# Drosophila melanogaster Sarm NAD(+) hydrolase sarm1

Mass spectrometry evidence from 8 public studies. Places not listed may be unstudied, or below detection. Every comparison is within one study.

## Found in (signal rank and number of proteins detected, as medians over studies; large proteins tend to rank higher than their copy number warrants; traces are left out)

* S2R+ cells: rank 840 of 4200 (1 study)
* testis: rank 2900 of 5700 (1 study)
* head: rank 2900 of 5800 (2 studies, 2800 to 3100)
* larva: rank 3200 of 5000 (1 study)
* prepupa: rank 3900 of 6900 (1 study)

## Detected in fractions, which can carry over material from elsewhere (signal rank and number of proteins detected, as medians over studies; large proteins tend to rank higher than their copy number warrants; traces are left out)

* S2 cells, lipid droplets: rank 290 of 4100 (1 study)

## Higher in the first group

* P. entomophila infection (16 h) vs uninfected [dissected guts of adult male Drosophila melanogaster]: 1.5-fold (n=5)
* P. entomophila infection (16 h) vs uninfected [dissected guts of adult female Drosophila melanogaster]: 1.6-fold (n=5)

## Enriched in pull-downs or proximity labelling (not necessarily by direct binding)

* Myc-GFP-Hakai long pull-down vs Myc-GFP alone [GFP-trap pull-downs from Drosophila S2R+ cells]: 3.8-fold (n=2)
* Myc-GFP-Hakai short pull-down vs Myc-GFP alone [GFP-trap pull-downs from Drosophila S2R+ cells]: 2.1-fold (n=2)
* MIM-Emerald pull-down vs yw control pull-down [anti-GFP pull-downs from salivary glands of third instar Drosophila melanogaster larvae]: 4.6-fold (n=4)